**Q9UL85 (Myosin-reactive immunoglobulin kappa chain variable region) in Homo sapiens**

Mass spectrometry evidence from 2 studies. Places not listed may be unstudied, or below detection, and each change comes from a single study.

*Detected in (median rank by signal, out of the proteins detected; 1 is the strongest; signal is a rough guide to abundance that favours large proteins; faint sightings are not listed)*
craniopharyngioma — no. 3500 of 5300 (1 study)

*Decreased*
skin biopsies of human volunteers and psoriasis patients; psoriatic lesional skin vs healthy skin: 4× (n=5)
skin biopsies of human volunteers and psoriasis patients; lesional vs normally looking skin of psoriasis patients: 1.7× (n=5)